Choline/ethanolaminephosphotransferase 1 (Cept1) in Mus musculus

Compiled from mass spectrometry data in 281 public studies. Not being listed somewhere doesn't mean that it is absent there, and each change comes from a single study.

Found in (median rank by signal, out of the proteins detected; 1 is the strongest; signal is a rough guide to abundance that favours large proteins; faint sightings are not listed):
- intestinal epithelial cells  rank 480 of 7300 (1 study)
- liver-recruited macrophages  rank 390 of 4600 (1 study)
- late 1-cell embryo  rank 440 of 5200 (2 studies, 360 to 510)
- intestinal smooth muscle  rank 200 of 960 (1 study)
- late 2-cell embryo  rank 490 of 5200 (2 studies, 370 to 600)
- MII oocytes  rank 520 of 5200 (2 studies, 370 to 670)
- IMG microglial cells  rank 890 of 7700 (2 studies, 850 to 930)
- muscle stem cells  rank 800 of 5900 (2 studies, 570 to 1000)
- gonadal white adipocytes  rank 930 of 7600 (1 study)
- bone marrow-derived macrophages  rank 860 of 6200 (5 studies, 440 to 2000)
- γδT17 cells  rank 870 of 6100 (1 study)
- primary hepatocytes  rank 820 of 4900 (2 studies, 680 to 960)
- J774A.1 cells  rank 900 of 5900 (1 study)
- small intestine epithelium  rank 810 of 4200 (2 studies, 580 to 1000)
- stomach  rank 1100 of 8000 (2 studies, 950 to 1300)
- BMA3.1A7 cells  rank 950 of 5500 (1 study)
- subcutaneous white adipose tissue  rank 1100 of 6900 (2 studies, 910 to 1300)
- splenic red pulp macrophages  rank 1100 of 6400 (1 study)
- spinal cord macrophages  rank 1300 of 8400 (1 study)
- intestinal villus  rank 460 of 1000 (1 study)
- liver  rank 1100 of 5700 (44 studies, middle half 890 to 2200)
- aortic root  rank 760 of 2400 (1 study)
- macrophages  rank 1100 of 5500 (2 studies, 1100 to 1200)
- gastrocnemius muscle  rank 950 of 3800 (4 studies, 690 to 1900)
- Hepa 1-6 cells  rank 1200 of 6100 (2 studies, 590 to 1900)
- cytotoxic T cells  rank 1300 of 6800 (3 studies, 920 to 3200)
- blastocyst  rank 1200 of 5200 (2 studies, 820 to 1600)
- skeletal muscle  rank 1000 of 3800 (7 studies, 590 to 2700)
- intestinal crypt (Paneth cell-enriched)  rank 540 of 1000 (1 study)
- astrocytes  rank 1400 of 6800 (2 studies, 500 to 2400)
- RAW264.7 cells  rank 1300 of 5300 (3 studies, 530 to 2100)
- MIN6 cells  rank 1600 of 8300 (1 study)
- cultured microglia  rank 1500 of 7000 (1 study)
- hepatocytes  rank 1300 of 5300 (4 studies, 710 to 4200)
- cortex  rank 1500 of 6700 (1 study)
- Paneth cells (Mus musculus with Salmonella enterica)  rank 1300 of 4600 (1 study)
- brown adipose tissue  rank 1500 of 6000 (4 studies, 1300 to 3500)
- cardiomyocytes  rank 1400 of 5500 (1 study)
- Paneth cells  rank 1300 of 4600 (1 study)
- ovary  rank 1800 of 7900 (1 study)
- tenocytes  rank 1600 of 6200 (1 study)
- Neuro-2a cells  rank 1700 of 7200 (2 studies, 1200 to 2300)
- C2C12 myotubes  rank 1500 of 5400 (2 studies)
- hippocampal neurons  rank 1800 of 7300 (2 studies, 1100 to 2400)
- marginal zone B cells  rank 1500 of 4900 (1 study)
- pluripotent stem cells  rank 1700 of 7000 (1 study)
- splenic marginal zone B cells  rank 1500 of 4900 (1 study)
- epididymal white adipose tissue  rank 1700 of 6700 (2 studies, 1100 to 2300)
- pancreas  rank 1800 of 7400 (2 studies, 1300 to 2300)
- hippocampus  rank 1700 of 6600 (12 studies, middle half 1300 to 2300)
- glomeruli  rank 2100 of 9700 (1 study)
- embryonic fibroblasts  rank 1800 of 6600 (10 studies, middle half 1300 to 2500)
- paw skin  rank 1800 of 6900 (2 studies, 1600 to 2000)
- thoracic aorta  rank 1900 of 7900 (1 study)
- cerebellum  rank 1700 of 6300 (2 studies, 780 to 2700)
- hepatoma cells  rank 2000 of 8600 (1 study)
- intestine  rank 2000 of 7800 (2 studies, 1500 to 2400)
- colon  rank 2100 of 8800 (3 studies, 2000 to 3400)
- calvarial osteoblasts  rank 1600 of 4800 (1 study)
- pulmonary artery smooth muscle cells  rank 1100 of 2200 (1 study)
- brain endothelial cells  rank 1600 of 4900 (4 studies, 440 to 1900)
- spleen  rank 2100 of 7500 (9 studies, middle half 1600 to 2900)
- leukemia stem cells  rank 1900 of 6100 (2 studies, 1200 to 2600)
- microglia  rank 2000 of 6300 (7 studies, 1000 to 4700)
- intestinal organoids  rank 1800 of 5300 (2 studies, 1200 to 2500)
- adipose tissue  rank 2000 of 6500 (1 study)
- jejunum  rank 1900 of 5400 (3 studies, 570 to 2300)
- saliva  rank 1300 of 2700 (1 study)
- lung  rank 2100 of 6400 (10 studies, middle half 1300 to 2500)
- lung neutrophils  rank 1700 of 3800 (1 study)
- pancreatic cancer cells  rank 2400 of 7100 (1 study)
- hypothalamus  rank 2400 of 7100 (2 studies, 1800 to 3100)
- blood myeloid cells  rank 2200 of 6000 (1 study)
- bEnd.3 cells  rank 2100 of 5300 (2 studies, 1300 to 2900)
- dorsal root ganglion  rank 2600 of 7900 (3 studies, 1500 to 2600)
- CD8+ T cells  rank 2400 of 6800 (9 studies, middle half 2200 to 3300)
- activated B cells  rank 2600 of 7800 (2 studies, 2400 to 2800)
- lymph node fibroblastic reticular cells  rank 1600 of 2800 (1 study)
- cardiac outflow tract  rank 2400 of 6200 (1 study)
- kidney  rank 2500 of 7000 (8 studies, middle half 2000 to 3500)
- triceps brachii muscle  rank 1400 of 2000 (1 study)
- brain  rank 2400 of 6300 (14 studies, middle half 2000 to 3200)
- spinal cord stem cell cultures  rank 2700 of 7700 (1 study)
- preosteoclasts  rank 2300 of 5600 (1 study)
- heart  rank 2500 of 6200 (4 studies, 2300 to 3700)
- NIH-3T3 cells  rank 2400 of 5800 (2 studies, 1400 to 3400)
- small intestine  rank 2600 of 6900 (1 study)
- quadriceps muscle  rank 2100 of 4200 (2 studies, 2000 to 2100)
- gastric epithelial cells  rank 2100 of 4400 (1 study)
- pancreatic islets  rank 3000 of 8500 (2 studies, 1600 to 4400)
- colon epithelial cells  rank 2200 of 4700 (3 studies, 1300 to 4700)
- cortical neurons  rank 2200 of 4400 (2 studies, 960 to 3400)
- cecum  rank 2100 of 4200 (1 study)
- bone marrow-derived dendritic cells  rank 1700 of 2600 (1 study)
- Hoxb8-derived macrophages  rank 2200 of 4300 (1 study)
- lineage-negative bone marrow cells  rank 2100 of 4000 (1 study)
- sciatic nerve  rank 2800 of 6700 (4 studies, 2400 to 3600)
- subcutaneous adipose tissue  rank 3200 of 8700 (1 study)
- T cells  rank 2600 of 5700 (2 studies, 2400 to 2800)
- bone marrow-derived dendritic cells (Mus musculus with Murine coronavirus)  rank 1700 of 2600 (1 study)
- bone marrow neutrophils  rank 2200 of 4000 (3 studies, 480 to 2700)
- natural killer cells  rank 2400 of 4600 (1 study)
- inhibitory forebrain neurons  rank 2200 of 3800 (1 study)
- podocytes  rank 2100 of 3500 (1 study)
- peritoneal macrophages  rank 2900 of 6800 (1 study)
- visceral adipose tissue  rank 3300 of 8700 (1 study)
- calvaria  rank 2400 of 4600 (1 study)
- primary neurons  rank 3500 of 9200 (1 study)
- glomerular endothelial cells  rank 2300 of 4000 (1 study)
- spleen B cells  rank 2800 of 5900 (2 studies, 2000 to 3600)
- CD4+ T cells  rank 3100 of 7100 (6 studies, 1400 to 3900)
- synovial fluid cells  rank 2100 of 3100 (1 study)
- aorta  rank 2400 of 4000 (2 studies, 2000 to 2700)
- thymus  rank 3300 of 7900 (2 studies, 2000 to 4700)
- BV-2 cells  rank 3000 of 6200 (3 studies, 3000 to 4000)
- liver endothelial cells  rank 2500 of 4100 (1 study)
- corpus callosum  rank 2800 of 5100 (2 studies, 2500 to 3200)
- proximal colon  rank 3000 of 5900 (1 study)
- distal colon  rank 3100 of 6000 (1 study)
- B cells  rank 3100 of 6000 (1 study)
- alveolar type 2 cells  rank 2500 of 3700 (1 study)
- CGR8 cells  rank 3100 of 6000 (1 study)
- GT1-7 cells  rank 2700 of 4200 (1 study)
- forearm bone  rank 3300 of 6400 (1 study)
- glomerulus  rank 2700 of 4200 (3 studies, 2000 to 2900)
- neuroblastoma tumor  rank 3800 of 8200 (2 studies, 3400 to 4200)
- bone marrow monocytes  rank 2800 of 4100 (1 study)
- retina  rank 3700 of 7300 (1 study)
- colon epithelium (Mus musculus with Citrobacter rodentium)  rank 3500 of 6300 (1 study)
- activated splenocytes  rank 3200 of 5000 (1 study)
- liver sinusoidal endothelial cells  rank 3800 of 6500 (1 study)
- ileum  rank 3700 of 6100 (1 study)
- LLC cells  rank 3500 of 5500 (1 study)
- forebrain excitatory neurons  rank 3200 of 4700 (1 study)
- Th2 cells  rank 4000 of 7200 (2 studies, 3400 to 4700)
- immortalized macrophages  rank 3400 of 4900 (1 study)
- pelvis  rank 3800 of 6100 (1 study)
- kidney glomerulus  rank 4600 of 8800 (1 study)
- embryo head  rank 4200 of 7400 (1 study)
- skin fibroblasts  rank 3700 of 5400 (1 study)
- lung tumor  rank 3800 of 5500 (1 study)
- blood progenitor cells  rank 4700 of 8300 (1 study)
- ML-1 cells  rank 4400 of 7000 (1 study)
- testis  rank 4800 of 8400 (1 study)
- fibroblasts  rank 4800 of 7900 (1 study)
- forebrain  rank 4800 of 7600 (1 study)
- lung fibroblasts  rank 4600 of 7100 (1 study)
- mammary xenograft tumor (Homo sapiens with Mus musculus)  rank 5400 of 8100 (1 study)
- thalamus  rank 5700 of 8800 (1 study)

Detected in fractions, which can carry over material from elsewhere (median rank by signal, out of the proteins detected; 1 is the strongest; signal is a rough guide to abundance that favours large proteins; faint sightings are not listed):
- mesothelial cells, membranes  rank 580 of 6000 (1 study)
- brain, extracellular vesicles  rank 550 of 3700 (1 study)
- bone marrow, membranes  rank 850 of 8500 (1 study)
- small intestinal epithelial cells, membranes  rank 780 of 6400 (1 study)
- B16-F10 cells, protein aggregates  rank 370 of 1400 (1 study)
- liver, membranes  rank 410 of 1600 (1 study)
- liver, mitochondria  rank 580 of 2600 (2 studies, 350 to 820)
- brain and spinal cord, myelin  rank 860 of 4400 (1 study)
- pluripotent stem cells, chromatin  rank 980 of 5600 (1 study)
- lung, extracellular vesicles  rank 700 of 2600 (1 study)
- gonadal white adipocytes, culture medium  rank 1600 of 6900 (1 study)
- liver, nuclear extract  rank 1800 of 6500 (1 study)
- liver, cytoplasm  rank 1800 of 6600 (1 study)

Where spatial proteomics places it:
- endoplasmic reticulum and golgi apparatus  E14TG2a cells

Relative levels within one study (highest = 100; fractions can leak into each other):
- liver 100, brain 47, kidney 41
- cultured microglia 100, microglia 56, BV-2 cells 20
- liver 100, kidney 61, brain 50
- paw skin 100, dorsal root ganglion 79, sciatic nerve 63, dorsal spinal cord 37
- fractions of neural stem cells: nucleus 100, whole 62, cytosol 20
- fractions of 4T1 cells: 2800 g pellet 100, blebbisomes 42, large extracellular vesicles 38, motile vesicles 9, down to small extracellular vesicles 5

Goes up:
- Myc knockout vs control, in splenic follicular B cells from mice, sorted and activated in culture with anti-IgM and IL-4 for 24 h: 1.5x (n=3)
- Compound 27 Elovl1 inhibitor (5 days) vs vehicle, in cytoplasmic fraction of bone marrow cells from INR leukemic mice co-cultured with bone marrow endothelial cells: 2.1x (n=3)
- Compound 27 Elovl1 inhibitor (7 days) vs vehicle, in membrane fraction of bone marrow cells from INR leukemic mice co-cultured with bone marrow endothelial cells: 1.7x (n=3)
- LPS (10 ng/ml, 24 h) vs untreated, in bone marrow-derived macrophages differentiated in vitro with M-CSF from C57BL/6J mice: 1.7x (n=4)
- CD3/CD28 activation for 24 h vs non-stimulated, empty vector, in primary CD4+ T cells from mice transduced with an empty vector: 1.5x (n=4)
- Ant2 knockout vs wild type, in CD8 T cells from spleen of mice: quantified only in Ant2 knockout (n=5)
- Clpp knockout vs control, both with non-targeting siRNA, in immortalized mouse embryonic fibroblasts: quantified only in CLPP KO (n=3)
- Lonp1 siRNA knockdown (48 h) vs non-targeting siRNA, in immortalized mouse embryonic fibroblasts: quantified only in LONP1 KD (n=3)
- Clpp knockout plus Lonp1 knockdown vs control, in immortalized mouse embryonic fibroblasts: quantified only in CLPP KO + LONP1 KD (n=3)
- 96 h vs 0 h, in mouse embryonic stem cell-derived gastruloids: quantified only in 96 h (n=3)
- 4 weeks vs 1 week of age, in kidney of C57BL/6J mice: 1.6x (n=10)
- late 1-cell embryo vs MII oocyte, in mouse oocytes and preimplantation embryos: 1.6x (n=3)
- SEKI melanoma xenograft cachexia vs tumour-free controls, females, in liver of BALB/c nude mice: 1.3x (n=2)
- hepatocyte-specific Atg7 knockout vs control, in cytoplasmic fraction of livers from 3-month-old C57BL/6 mice: 1.9x
- Neisseria OMVs (50 µg/mL, 24 h) vs PBS, in mouse macrophages in culture: 1.7x (n=3)
- 24 h 2D culture of primary hepatocytes vs whole liver, in primary hepatocytes isolated from liver of adult male C57BL/6NTac mice and 2D-cultured vs liver of adult male C57BL/6NTac mice: 2x (n=8)
- imiquimod with vehicle gel vs vehicle gel only, in back skin of adult mice: 1.6x (n=6)
- 4 weeks vs 1 week of age, in spleen of C57BL/6J mice: 2.2x (n=10)
- high-fat diet in low responders vs control diet, in subcutaneous white adipose tissue of adult male C57BL/6 mice: 1.9x (n=5)
- hypoxia vs normoxia, wild type, in murine T cells: 1.7x (n=4)

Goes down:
- obese vs lean mice, ultracentrifugation-isolated AdEVs, in adipocyte-derived extracellular vesicles from epididymal white adipose tissue of male C57BL/6J mice, isolated by ultracentrifugation: 2.2x (n=4)
- anti-IgM + anti-CD40 (40 h) vs naive, in B cells purified from lymph nodes of adult C57BL/6 mice: 4.5x (n=3)
- anti-IgM + anti-CD40 + IL-4 (40 h) vs naive, in B cells purified from lymph nodes of adult C57BL/6 mice: 7.8x (n=3)
- PD184352 (2 uM) vs no inhibitor, both GP33-stimulated for 24 h, in CD8 T cells sorted from lymph nodes of P14 TCR-transgenic mice after in vitro peptide stimulation: 2x (n=3)
- CD3/CD28 stimulation for 48 h vs not stimulated, Foxk1 knockout, in CD8+ T cells from wild-type mice: 1.7x (n=4)
- day 3 vs day 0 of reprogramming, wild-type, in mouse embryonic fibroblasts and early iPSC colonies during reprogramming with Yamanaka factors: 1.8x (n=3)
- day 3 vs day 0 of reprogramming, CYLD-deficient, in mouse embryonic fibroblasts and early iPSC colonies during reprogramming with Yamanaka factors: 2x (n=3)
- 48 h of epiblast-like cell induction vs untreated, in mouse embryonic stem cells (E14TG2a) differentiated towards epiblast-like cells: 1.7x (n=4)
- epiblast-like cells (48 h differentiation) vs naive embryonic stem cells, both wild type, in epiblast-like cells differentiated for 48 h from mouse J1 embryonic stem cells vs naive mouse J1 embryonic stem cells cultured in 2i/LIF: 2.3x (n=3)
- HPRT1 DsiRNA lipid nanoparticles vs no lipid nanoparticles, wild type, in liver of mice: 2.9x (n=3)
- 32 °C vs 37 °C, both in 350 mOsm/l medium, in quiescent primary lung fibroblasts from mice, grown to confluence in culture: 1.3x (n=2)
- postnatal day 5 vs day 2, in oocytes isolated from mouse ovaries: 1.7x (n=6)
- postnatal day 10 vs day 5, in oocytes isolated from mouse ovaries: 1.5x (n=6)
- high-fat diet vs control diet, in visceral white adipose tissue of adult male C57BL/6 mice: 1.7x (n=6)

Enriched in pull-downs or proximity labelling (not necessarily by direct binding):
- astrocyte TurboID endfoot pull-down vs tdTomato control pull-down, both PBS-injected, in streptavidin pull-downs of biotinylated proteins from isolated cortical blood vessels of adult mice with astrocyte-specific AAV expression: quantified only in TurboID PBS (n=3)
- PSD95 intrabody-TurboID vs control TurboID, wild-type mice, 6 months, in biotinylated proteins captured from hippocampal CA1 pyramidal neurons of mice: 2.5x (n=4)

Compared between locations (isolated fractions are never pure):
- MoVes vs small EVs, in extracellular vesicles from mouse 4T1 breast cancer cells: 2.2x higher (n=3)
- MoVes vs large EVs, in extracellular vesicles from mouse 4T1 breast cancer cells: 3.9x lower (n=3)
- brain capillary fraction vs whole brain lysate, in Mus musculus: 3.7x higher (n=4)
- isolated brain endothelial cells vs full brain tissue, in Mus musculus: 1.7x higher (n=4)
- dorsal spinal cord vs dorsal root ganglia, in Mus musculus: 2x lower (n=6)
- kidney vs liver, ZT4, in Mus musculus nuclear extract: 8.4x lower (n=3)
- kidney vs liver, ZT7, in Mus musculus nuclear extract: 6.4x lower (n=3)
- liver vs brain, in Mus musculus: 2.1x higher (n=2)
- liver vs brain, in Mus musculus: 2x higher (n=2)
- lung vs kidney, in Mus musculus: quantified only in lung (n=3)
- lung vs liver, ZT7, in Mus musculus nuclear extract: 2.6x lower (n=3)
- nucleus vs whole cell input, in mouse neural stem cells: 1.6x higher (n=4)
- nucleus vs cytosol, in mouse neural stem cells: 5.1x higher (n=4)
- epithelial cell-enriched fraction vs whole jejunum tissue, in Mus musculus: 1.8x higher (n=9)